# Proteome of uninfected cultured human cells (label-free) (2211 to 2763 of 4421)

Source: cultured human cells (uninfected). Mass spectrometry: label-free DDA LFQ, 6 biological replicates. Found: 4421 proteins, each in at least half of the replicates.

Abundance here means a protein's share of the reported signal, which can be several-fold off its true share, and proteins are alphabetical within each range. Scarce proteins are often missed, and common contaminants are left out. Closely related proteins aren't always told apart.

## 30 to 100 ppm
AAGAB
AARSD1
ABHD14B
ACACA
ACAD9
ANKFY1
AP1M1
APLP2
ARF6
ARFGAP1
ARGLU1
ARHGAP17
ARL6IP5
ATL2
ATP5MK
ATP6V1H
ATPAF1
BACC1
BAIAP2
BID
CASC3
CCDC85C
CDC123
CDC27
CDCA8
CDH2
CDK5
CDK5RAP3
CFDP1
CHCHD1
CHD8
CIAO2B
CLPTM1
COQ8A
COTL1
CPT2
CPVL
CRYZ
CUX1
CWC22
CXADR
DCAF7
DDX41
DHX8
DIABLO
DMAP1
DNAJB6
DNASE2
EHD4
EIF4EBP1
EMC3
EMC7
ENO2
ESS2
EXOSC5
FAIM
GMFB
GNAS
GNPDA1
GPD2
GUK1
HDAC2
HEBP1
HOOK1
HSPBP1
IMP3
IRF2BP1
ISYNA1
ITGB1
KIAA1143
KLC2
MAN2B1
MAP1S
MPHOSPH6
MRPS14
MTARC1
MTR
MTX2
NAA25
NDUFB7
NDUFB8
NHERF2
NIPBL
NOL12
NOL8
OGDH
ORC2
OSBPL9
OXSR1
PCF11
PDCD4
PDCL3
PLAA
PMM2
POGLUT3
POLD1
POLR2K
POP7
POR
PRIM1
PSMB3
PTBP3
PYGB
RBM33
RCOR1
RHOT2
RPE
RPF1
RPL22L1
RPS6KA3
RRP8
RTCA
SAR1A
SCAF1
SERPINB6
SETD3
SF3B4
SHTN1
SLC25A22
SNAPIN
SPTLC1
STAG2
STAT3
STAU2
SWAP70
SYF2
SYNJ2BP
TAB1
TBC1D15
THOC1
THUMPD3
TIPRL
TKFC
TMSB15B/TMSB15A
TMX2
TP53BP1
TPM1
TRIP13
TRMT1L
TRMT61A
TSPYL1
TUBA1A/TUBA3D/TUBA3C
TUBB2A
UBL5
UFL1
UFM1
UGGT1
USP15
USP22
USP9X
UTRN
WDR33
WIZ
XRN1
YEATS2
ZCCHC8
ZNF280C
ZNF281
ZNF593

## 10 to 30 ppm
A0A1W2PRB8 – Cofactor required for Sp1 transcriptional activation subunit 6
AAAS
AAMDC
AAR2
ABCB10
ABRACL
ABRAXAS2
ACAA1
ACBD6
ACO1
ADPRS
AGA
AGFG1
AK3
AK6
ALDH1L2
ANLN
ANXA4
AP3M1
AP3S1
APEH
APIP
APP
ARHGEF2
ARID2
ARL6IP4
ARL8B
ARPC1B
ARPP19
ASF1B
ASPSCR1
ATP5MF
ATP6V1F
ATRX
AUP1
AURKAIP1
BABAM1
BAIAP2L1
BAX
BAZ2A
BCOR
BDH2
BIRC6
BMI1
BPNT2
BRK1
BROX
BTAF1
CAPN2
CASP3
CAST
CC2D1A
CCDC59
CCNA2
CDC20
CDC42EP1
CDK2AP1
CEP290
CEP55
CHCHD6
CHEK1
CHMP2A
CHRAC1
CIAO1
CISD2
CIZ1
CNOT3
COMMD8
COMMD9
COPG2
COPS5
COPS6
CPSF1
CREBBP
CREG1
CSNK1A1
CSNK1E
CSTF2T
CTBP2
CTH
CTSC
CUL2
CUSTOS
CYB5R1
DAG1
DAXX
DCAF16
DCP1A
DCPS
DCTN6
DDA1
DDX31
DHX37
DNAJC10
DNAJC3
DPF2
DPH5
DR1
DTD1
DUS3L
DVL2
EGLN1
EIF1AD
EIF2B4
EIF4E2
ELP2
EP400
ERCC6L
EXOSC4
EXOSC7
FAF1
FAHD1
FAHD2A/FAHD2B
FAM171A2
FANCI
FBLL1
FERMT2
FHOD1
FLOT2
FN3KRP
FOXC1
FOXK2
GABARAPL2
GBA1
GBF1
GCDH
GCFC2
GCSH
GEMIN2
GEMIN6
GID8
GINS1
GINS2
GLYR1
GMPR2
GNPNAT1
GOLGA5
GOPC
GOSR1
GPALPP1
GPT2
GRIPAP1
GSK3A
GTF2A1
GTF2B
GTF2E1
GTF3C3
GTSE1
HACL1
HIBADH
HIGD1A
HIRIP3
HMG20A
HMGN3
HOXB9
HSPA13
HSPB1
HSPE1-MOB4
IBA57
INTS14
INTS3
IRAK1
ISOC2
IVD
JMJD6
KIF1A
KIFC1
KLF16
KYAT3
LACTB2
LAGE3
LAMP2
LAMTOR4
LGMN
LIMD1
LRWD1
LSG1
LSM1
LSM14B
LUZP1
MACROD1
MARK2
ME2
MECP2
MED15
MED4
METTL13
METTL2B
MIPEP
MKRN2
MLF2
MPRIP
MRPL18
MRPL20
MRPL21
MRPL34
MRPL57
MRPS21
MRPS24
MTHFS
MTX1
MYCBP2
NAF1
NAPG
NBN
NCDN
NCSTN
NDC1
NDRG1
NDUFA3
NDUFA4
NDUFA9
NDUFAB1
NDUFAF1
NDUFS4
NIPSNAP2
NLN
NMD3
NME4
NOM1
NPC2
NQO2
NRDC
NSD2
NSMCE3
NUB1
NUDT19
NUDT9
NUP58
OBI1
OCRL
OSGEP
OSTF1
OTUD5
PAIP2
PALLD
PATL1
PC
PCK2
PDCD2L
PDCD6
PDIA5
PDLIM7
PEA15
PEX14
PHC2
PHF10
PIH1D1
PIK3C2A
PINX1
PIP4K2C
PIR
PLOD1
PLOD2
PLS1
PM20D2
POFUT1
POLD2
POLD3
POLE
POLE4
POLR1D
POLR2F
POLR2J/POLR2J3/POLR2J2
POLR3D
PPIL2
PPM1A
PPP2R1B
PPP2R5D
PPP3CA/PPP3CB
PPP6R1
PPWD1
PREP
PREPL
PRIM2
PRKCI
PRMT3
PRPF38A
PRPF38B
PSMG4
PTBP2
PTK7
PTPRF
PUS1
PWP2
RAB21
RAB35
RAB5A
RABGGTB
RABL3
RAD18
RANBP9
RBM6
RCC1L
RDH14
RECQL
RECQL5
RGS10
RHOG
RIOX2
RMDN1
RNF113A
RNMT
RPP25L
RPS19BP1
RPUSD3
RRP36
SARS2
SCAF11
SCCPDH
SCPEP1
SDE2
SEC23B
SEC24C
SEC61G
SEPTIN8
SFSWAP
SFXN4
SH3BGRL3
SHPK
SLC12A2
SLC4A2
SMAD5
SMAP1
SMARCB1
SMARCD1
SMC5
SMC6
SMG1
SPDL1
SPG7
SRFBP1
SRSF8
SSU72
STAT1
STOM
STRN
STRN3
STT3B
STX12
STX7
SUGP1
SUPV3L1
SURF2
SZRD1
TAF10
TAF4
TBC1D10B
TCAF1
TCEAL4
TDP2
TDRKH
TFB2M
THOC5
THYN1
TIGAR
TIMELESS
TMF1
TOMM7
TP53BP2
TPD52
TPP1
TPP2
TRIAP1
TRIM24
TRIM26
TRMT1
TSEN34
TUBGCP2
TXNRD2
UBA3
UBA6
UBR7
UGP2
UQCC6
USP19
USP36
VAMP2
VPS25
WBP2
WDR44
WDR55
WDR6
WDR75
WRNIP1
XPNPEP3
XRCC1
YAP1
YJU2
YKT6
ZC3H13
ZC3HC1
ZMYM4
ZNF503